Title: RNF138 – E3 ubiquitin-protein ligase RNF138 in Homo sapiens

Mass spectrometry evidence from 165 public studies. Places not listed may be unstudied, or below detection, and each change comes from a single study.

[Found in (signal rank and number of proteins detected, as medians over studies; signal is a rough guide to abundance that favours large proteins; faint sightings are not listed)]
- sperm — #1900 of 4500 (4 studies, 1300 to 3200)
- 1321N1 cells — #3500 of 11000 (1 study)
- Merkel cell carcinoma xenograft tumor (Homo sapiens with Mus musculus) — #3600 of 11000 (1 study)
- cancer cell lines — #2900 of 7300 (1 study)
- stem cell-derived cerebral organoids — #2600 of 5600 (1 study)
- blastocyst — #2800 of 5800 (1 study)
- induced pluripotent stem cells — #3300 of 7800 (12 studies, middle half 3000 to 4000)
- hematopoietic stem cells — #2200 of 3500 (1 study)
- HEK293T cells — #3100 of 6300 (22 studies, middle half 2300 to 4000)
- MIA PaCa-2 cells — #3700 of 8600 (1 study)
- QBI-293 cells — #3400 of 7000 (1 study)
- VL-17A cells — #3200 of 6100 (1 study)
- H9 embryonic stem cells — #2900 of 4600 (1 study)
- Ramos cells — #3600 of 6800 (1 study)
- trophectoderm-like cells — #4100 of 8600 (1 study)
- MV4-11 cells — #3700 of 7000 (2 studies, 3300 to 4100)
- iPSC-derived cardiomyocytes — #4100 of 8600 (2 studies, 3600 to 4600)
- Flp-In 293 cells — #3900 of 7700 (1 study)
- NT2-D1 cells — #3100 of 4800 (1 study)
- HEK293 Flp-In cells — #4200 of 8400 (1 study)
- Jurkat cells — #4000 of 7500 (8 studies, middle half 3200 to 4200)
- MEG-01 cells — #4000 of 7400 (1 study)
- MOLT-4 cells — #3300 of 5000 (1 study)
- MelJuSo cells — #3900 of 6700 (1 study)
- AML cells — #3900 of 6600 (1 study)
- BLM cells — #4200 of 7700 (1 study)
- K562 cells — #4200 of 7300 (9 studies, middle half 3500 to 4800)
- HEK293 cells — #4400 of 7700 (15 studies, middle half 2500 to 5200)
- HepG2 cells — #4300 of 7300 (1 study)
- SK-MEL-147 cells — #4500 of 8000 (1 study)
- HT-29 cells — #4300 of 7500 (1 study)
- HAP1 cells — #4400 of 7600 (5 studies, 3300 to 5000)
- JeKo-1 cells — #3700 of 5500 (1 study)
- MCF7 cells — #3900 of 5900 (1 study)
- LP-1 cells — #4600 of 8100 (1 study)
- SUM159PT cells — #4100 of 6400 (1 study)
- Flp-In T-REx 293 cells — #4700 of 8300 (1 study)
- embryonic stem cells — #4700 of 8100 (4 studies, 3000 to 6100)
- A2780 cells — #4500 of 7300 (1 study)
- pluripotent stem cells — #3900 of 5600 (1 study)
- KG-1a cells — #4100 of 6000 (1 study)
- prostate cancer cells — #5200 of 9600 (1 study)
- LPS141 cells — #5000 of 8200 (1 study)
- embryoid bodies — #4800 of 7200 (1 study)
- A431 cells — #5100 of 8000 (2 studies, 4900 to 5300)
- SK-N-BE(2) cells — #5000 of 7600 (1 study)
- HT-1080 cells — #5200 of 8200 (1 study)
- 293T cells — #5100 of 7600 (1 study)
- 293T cells (Homo sapiens with Severe acute respiratory syndrome coronavirus 2) — #5100 of 7600 (1 study)
- brain endothelial cells — #5400 of 8500 (1 study)
- HCT116 cells — #5400 of 8300 (5 studies, 3600 to 6400)
- KYSE-270 cells — #5400 of 8300 (1 study)
- SK-MEL-2 cells — #5300 of 8000 (1 study)
- aortic endothelial cells — #5600 of 8600 (1 study)
- RKO cells — #5200 of 7400 (1 study)
- T-REx-293 cells — #5700 of 8900 (1 study)
- MDA-MB-468 cells — #6400 of 11000 (1 study)
- LS180 cells — #6400 of 11000 (1 study)
- mobilized peripheral blood CD34+ cells — #5700 of 8300 (1 study)
- U2OS cells — #5900 of 8700 (1 study)
- D283 Med cells — #6200 of 9600 (1 study)
- SNU-C5 cells (Homo sapiens with Escherichia coli) — #6300 of 9100 (1 study)

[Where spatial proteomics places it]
- nucleus — NCI-H1568 cells, NCI-H1975 cells, NCI-H2009 cells

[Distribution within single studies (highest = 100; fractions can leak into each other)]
- haematopoietic and lymphoid cancer cell lines 100, soft tissue cancer cell lines 68, endometrium cancer cell lines 54, urinary tract cancer cells 52, down to thyroid cancer cells 22
- CAL-51 cells 100, HCC38 cells 67, SUM149PT cells 41, HCC1143 cells 40, down to BT-20 cells 25
- MHH-CALL-2 cells 100, RCH-ACV cells 70, 697 cells 69, HPB-ALL cells 65, down to TALL-104 cells 21
- HEK293T cells 100, Jurkat cells 54, CAL-33 cells 17, SK-N-AS cells 16
- Jurkat cells 100, K562 cells 55, BLM cells 51, SK-MEL-147 cells 45, down to MCF7 cells 13

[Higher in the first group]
- EBV infection (4 days) vs uninfected — primary B cells isolated from human peripheral blood and cultured — 2.2x (n=3)
- EBV infection (7 days) vs uninfected — primary B cells isolated from human peripheral blood and cultured — 2x (n=3)
- BRG1 knockout after 8 months vs early time point — human HCT116 colorectal cancer cells — 1.6x (n=2)
- MLN4924 (2 µM, 24 h) vs DMSO — human HEK293T cells — 1.9x (n=3)
- chronic heat stress 39 °C for 1 day vs 37 °C, wild type — human HEK293T cells — 1.6x (n=3)
- MG132 vs DMSO in cysteine-free medium — human HEK293T cells — 1.6x (n=4)
- iPSC 201B7 vs parental dermal fibroblasts — human induced pluripotent stem cells 201B7 vs human dermal fibroblasts HDF1388 in culture — quantified only in iPSC (n=3)
- large cell neuroendocrine carcinoma vs adenocarcinoma — early-stage non-small cell lung cancer tumours — 2x (n=10)
- doxycycline-induced EWSR1-FLI1 knockdown vs untreated — human RD-ES Ewing sarcoma cells with doxycycline-inducible EWSR1-FLI1 shRNA — 3.3x (n=3)

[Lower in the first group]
- vemurafenib (24 h) vs untreated — human A375 melanoma cells — quantified only in untreated (n=3)
- riboflavin-deficient vs 1 µM riboflavin medium, 144 h — human A375 melanoma cells — 2x (n=5)
- gefitinib (48 h) vs untreated, both with control siRNA — human A431 epidermoid carcinoma cells — 1.6x (n=3)
- gefitinib (48 h) vs untreated, both with BCL6 siRNA — human A431 epidermoid carcinoma cells — 2.5x (n=3)
- doxycycline-induced EWSR1-ERG knockdown vs untreated — human CHLA-25 Ewing sarcoma cells with doxycycline-inducible EWSR1-ERG shRNA — 2.4x (n=3)
- cortical organoids (IDMA medium) vs undifferentiated iPSCs — 10-week cortical organoids differentiated from human induced pluripotent stem cells vs human induced pluripotent stem cells (UCLiOO017-A-1 line) — quantified only in iPSC (n=3)
- embryoid body differentiation vs undifferentiated stem cells — embryoid bodies differentiated from human H9 embryonic stem cells vs human H9 embryonic stem cells — 1.3x (n=3)
- embryoid body differentiation vs undifferentiated stem cells — embryoid bodies differentiated from human HS980 embryonic stem cells vs human HS980 embryonic stem cells — 1.6x (n=3)
- 5 µM FRB44 vs untreated — patient-derived GNS166 glioma stem cells cultured as adherent neural stem cell cultures — 2x (n=4)
- 5 µM FRB56 vs untreated — patient-derived GNS166 glioma stem cells cultured as adherent neural stem cell cultures — 1.9x (n=4)
- FLAG-UPF3A overexpression vs wild type — human HEK293 cells — quantified only in wild type (n=4)
- MRPS27 knockout vs wild type — human HEK293 cells — 2.1x (n=4)
- BI03058451 (1 µM, 24 h) vs DMSO — human HEK293 cells — 2.9x (n=3)
- cycloheximide (100 µg/ml, 24 h) vs DMSO — human HEK293 cells — 2.9x (n=3)
- CC-885 (1 µM, 24 h) vs DMSO — human HEK293 cells — 2.5x (n=3)
- COX6B1 knockout vs wild type — human HEK293 cells — 1.6x (n=3)
- chronic heat stress 39 °C for 4 days vs 37 °C, Hsp90β knockout — human HEK293T cells — 1.6x (n=3)
- DMAC1 knockout vs wild type — human HEK293T cells — 1.6x (n=3)
- MARCHF6 knockout vs non-targeting control — human HEK293T cells — 1.5x (n=3)
- 14 days on 2D polystyrene vs day 0 — CD34-positive hematopoietic stem cells from mobilized peripheral blood of healthy donors, expanded in vitro — 3.3x (n=4)
- venetoclax-azacitidine resistant subline vs parental — human HL-60 acute myeloid leukemia cells — 1.6x (n=4)
- Torin2 (24 h) vs DMSO — human HMC3 microglial cells — 2.3x (n=3)
- RSL3 vs vehicle (DMSO) — human HT-1080 fibrosarcoma cells — 1.4x (n=3)
- PHD2 and GSTP1 double knockout vs control — human HT29 colorectal cancer cells — 2x (n=3)
- replicative senescent vs proliferative, both ATP-supplemented — NP-40-insoluble fraction of human IMR90 lung fibroblasts — 1.8x (n=4)
- Inflachromene (5 days) vs untreated — proliferative early-passage human IMR90 lung fibroblasts — quantified only in untreated (n=3)
- DMAG-17 (3 days) vs untreated — proliferative early-passage human IMR90 lung fibroblasts — 1.7x (n=3)
- serum starvation (0.01% FBS, 1 day) vs complete medium — proliferative early-passage human IMR90 lung fibroblasts — quantified only in untreated (n=3)
- replicative senescent vs proliferative cells — human IMR90 lung fibroblasts — 1.5x (n=4)
- replicative senescence vs proliferative — human IMR90 lung fibroblasts — 1.8x (n=4)
- replicative senescence vs proliferative, both treated with 8 uM Bortezomib for 4 h — human IMR90 lung fibroblasts — 1.6x (n=4)
- induced hepatocytes vs iPSCs, both control — induced hepatocytes differentiated from human iPSCs in culture vs human induced pluripotent stem cells — quantified only in iPSC control (n=5)
- Ngn2-induced neurons (18 days) vs hiPSCs — human hiPSC-derived Ngn2-induced neurons vs human hiPSCs — 56x (n=2)
- day 1 vs day 0 of neuronal differentiation — H9 human embryonic stem cells differentiating into induced neurons by NGN2 induction — 2.1x (n=2)
- day 2 vs day 0 of neuronal differentiation — H9 human embryonic stem cells differentiating into induced neurons by NGN2 induction — 3.4x (n=2)
- day 4 vs day 0 of neuronal differentiation — H9 human embryonic stem cells differentiating into induced neurons by NGN2 induction — 5.4x (n=2)
- day 6 vs day 0 of neuronal differentiation — H9 human embryonic stem cells differentiating into induced neurons by NGN2 induction — 6x (n=2); this study has 3 more such comparisons
- day 7 of neuronal induction vs undifferentiated iPSCs — human iPSC-derived cells carrying doxycycline-inducible NGN2, cultured feeder-free — 9.7x (n=3)
- day 14 of neuronal induction vs undifferentiated iPSCs — human iPSC-derived cells carrying doxycycline-inducible NGN2, cultured feeder-free — 7.4x (n=3)
- day 60 vs day 5 of maturation, wild type — human iPSC-derived cardiomyocytes — quantified only in WT day 5 (n=3)
- day 60 vs day 5 of maturation, cTnC D65A mutant — human iPSC-derived cardiomyocytes — quantified only in D65A day 5 (n=3)
- iPSC-derived endothelial cells (day 21) vs undifferentiated iPSCs — human iPSC-derived endothelial cells vs human induced pluripotent stem cells — 7.7x (n=3)
- day 17 of differentiation vs day 0 — human induced pluripotent stem cells differentiated into keratinocytes in culture — 4.5x (n=5)
- day 10 of neuronal differentiation vs undifferentiated iPSCs — human KOLF2.1J iPSCs differentiated into neurons in culture — quantified only in day 0 (n=5)
- day 14 of neuronal differentiation vs undifferentiated iPSCs — human KOLF2.1J iPSCs differentiated into neurons in culture — quantified only in day 0 (n=5)
- day 21 of neuronal differentiation vs undifferentiated iPSCs — human KOLF2.1J iPSCs differentiated into neurons in culture — quantified only in day 0 (n=5)
- day 4 of differentiation vs day 0 iPSCs — human Ff-I01 iPSCs differentiated into hepatocyte-like cells in 2D culture — 1.7x (n=2)
- day 7 of differentiation vs day 0 iPSCs — human Ff-I01 iPSCs differentiated into hepatocyte-like cells in 2D culture — 2.1x (n=3)
- day 9 of differentiation vs day 0 iPSCs — human Ff-I01 iPSCs differentiated into hepatocyte-like cells in 2D culture — 2.3x (n=3)
- day 11 of differentiation vs day 0 iPSCs — human Ff-I01 iPSCs differentiated into hepatocyte-like cells in 2D culture — 3.8x (n=3); this study has 3 more such comparisons
- ATP6V1E1 knockdown vs non-targeting control — lysosomes isolated by Lyso-IP from human K562 CRISPRi cells (total lysosomal extract) — 2x (n=3)
- 10 nM R1881 vs ethanol vehicle — human LNCaP cells grown in charcoal-stripped serum medium — 2x (n=3)
- STARD7 shRNA knockdown vs control shRNA — human MCF7 breast cancer cells — 1.6x (n=3)
- long-term estrogen deprivation vs parental regular medium — human MCF7 breast cancer cells — 2x (n=3)
- palbociclib (7 days) vs DMSO, in serum-containing medium — human MDA-MB-231 breast cancer cells — 3.8x (n=2)
- palbociclib (7 days) vs DMSO, serum-free medium for the last 24 h — human MDA-MB-231 breast cancer cells — 2.6x (n=3)
- radioresistant vs parental (radiosensitive) — human MDA-MB-231 triple-negative breast cancer cells — 4x (n=3)
- palbociclib (24 h) vs DMSO — human MM.1S multiple myeloma cells — 1.4x (n=2)
- E14 (1 µM, 18 h) vs DMSO — human MM.1S multiple myeloma cells — 2.6x (n=4)
- IFN-γ (48 h) vs no IFN-γ, both with PTP4A1 siRNA — human NCI-H1944 lung adenocarcinoma cells — 1.5x (n=3)
- DOT1L inhibitor plus EZH2 inhibitor vs DMSO — human OCI-Ly18 diffuse large B cell lymphoma cells — 1.7x (n=4)
- RMC-7977 (168 h) vs DMSO — human PANC-1 pancreatic cancer cells — 1.7x (n=3)
- day 59 duct-like organoids vs day 13 pancreatic progenitors — pancreatic cells differentiated in vitro from human embryonic stem cell line HUES8 — 1.6x (n=3)
- 5 uM brequinar (24 h) vs DMSO — human PaTu-8988T pancreatic cancer cells — 1.4x (n=3)
- day 3 vs day 0 of neuronal induction, 2D culture — human ReNcell neural stem cells differentiated into neurons — 2.2x (n=2)
- day 8 vs day 0 of neuronal induction, 2D culture — human ReNcell neural stem cells differentiated into neurons — 1.9x (n=2)
- day 18 vs day 0 of neuronal induction, 2D culture — human ReNcell neural stem cells differentiated into neurons — 1.9x (n=2)
- retinoic acid then retinoic acid plus TPA in 3% FBS for 6 days vs undifferentiated — human SH-SY5Y neuroblastoma cells — 2.3x (n=3)
- doxycycline-induced EWSR1-FLI1 knockdown vs untreated — human SK-ES-1 Ewing sarcoma cells with doxycycline-inducible EWSR1-FLI1 shRNA — 1.9x (n=3)
- acidic pH 6.4 vs pH 7.4, both in hypoxia — human SW1222 colorectal cancer cells — quantified only in hypoxia pH 7.4 (n=3)
- tRNALeu(TAA) transfection vs no tRNA, both with 100 nM camptothecin — human TOV-112D ovarian cancer cells treated with transfection reagent — 1.8x (n=3)
- 2% DMSO vs N2B27 medium without DMSO — human naive pluripotent stem cells differentiated in 2D culture toward trophectoderm — 2.1x

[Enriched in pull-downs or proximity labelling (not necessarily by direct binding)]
- Ub-ADPr probe pull-down vs Ub75 control probe, without H2O2 — streptavidin pull-downs of biotinylated ubiquitin probes from human cell lysate — quantified only in Ub-ADPr no H2O2 (n=3)
- wild-type iRhom2-3xHA pull-down vs GFP control — anti-HA immunoprecipitates from human HEK293 cells stably expressing GFP or HA-tagged mouse iRhom2 — quantified only in wild-type iRhom2 (n=3)
- SH-SZT2 pull-down (starved) vs SH-GFP pull-down — anti-Strep pull-downs from human HEK293 Flp-In T-REx cells inducibly expressing SH-tagged bait — quantified only in SZT2 starved (n=6)
- FAME immunoprecipitation vs negative control immunoprecipitation — immunoprecipitates from human HEK293 cells expressing mouse FAME — 4.6x (n=6)
- Flag-p62 pull-down vs empty vector pull-down — anti-Flag pull-downs from human HEK293T cells — quantified only in Flag-p62 (n=3)
- MBD3-3xFLAG pull-down vs untagged control pull-down — anti-FLAG pull-downs from nuclear extract of human induced pluripotent stem cells — quantified only in MBD3-FLAG (n=3)

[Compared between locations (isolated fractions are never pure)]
- nuclear fraction vs cytoplasmic fraction — Homo sapiens HEK293F cells — 2.6x higher (n=4)
- HT-29 cells vs iPSCs — Homo sapiens — 3.2x lower (n=3)
- RKO cells vs iPSCs — Homo sapiens — 1.9x lower (n=3)

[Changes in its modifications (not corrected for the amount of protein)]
- K103 acetylation (Q8WVD3): HDAC3 knockout with catalytically inactive HDAC3 vs wild type — human HAP1 cells — 1.4x higher (n=3)
- K81 acetylation (Q8WVD3): MS-275 (3 µM, 24 h) vs untreated — human HAP1 cells — 1.3x higher (n=3)
- K81 acetylation (Q8WVD3): HDAC3 knockout with catalytically inactive HDAC3 vs wild type — human HAP1 cells — 1.5x higher (n=3)